# Pcf11, PCF11 cleavage and polyadenylation factor subunit in Rattus norvegicus

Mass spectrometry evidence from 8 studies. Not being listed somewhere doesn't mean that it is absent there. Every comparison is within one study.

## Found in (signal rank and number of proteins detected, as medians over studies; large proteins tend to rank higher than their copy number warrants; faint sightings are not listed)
* heart primordium: no. 3000 of 7200 (1 study)
* R28 cells: no. 2700 of 4200 (1 study)
* spermatids: no. 2700 of 4200 (1 study)
* cultured neuronal cells: no. 3500 of 6300 (1 study)
* primitive heart tube: no. 3700 of 7100 (1 study)
* spermatocytes: no. 3000 of 4300 (1 study)
* INS-1E cells: no. 4800 of 10000 (1 study)
* neurointermediate lobe of pituitary: no. 4400 of 7800 (1 study)
* NR8383 cells: no. 4000 of 6000 (1 study)

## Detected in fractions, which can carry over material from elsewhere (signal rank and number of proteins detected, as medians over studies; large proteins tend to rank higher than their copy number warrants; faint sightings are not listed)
* INS-1E cells, membranes: no. 2600 of 9300 (1 study)

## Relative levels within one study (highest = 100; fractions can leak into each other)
* fractions of INS-1E cells: membranes 100, nucleus 88, whole 40, cytoplasm 18

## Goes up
* iE-DAP with CDX vs iE-DAP alone — rat alveolar macrophage NR8383 cells — 2x (n=4)

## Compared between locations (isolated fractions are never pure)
* cytoplasm vs total lysate — Rattus norvegicus INS-1E cells — 2.7x lower (n=3)
* membrane fraction vs total lysate — Rattus norvegicus INS-1E cells — 2x higher (n=3)
* nucleus vs total lysate — Rattus norvegicus INS-1E cells — 2.1x higher (n=3)

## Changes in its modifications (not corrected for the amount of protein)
* S490 phosphorylation (D3ZY40): hyperosmotic stress vs untreated — differentiated rat L6 myotubes — 4.1x lower (n=3)
* S495 phosphorylation (D3ZY40): hyperosmotic stress vs untreated — differentiated rat L6 myotubes — 4.1x lower (n=3)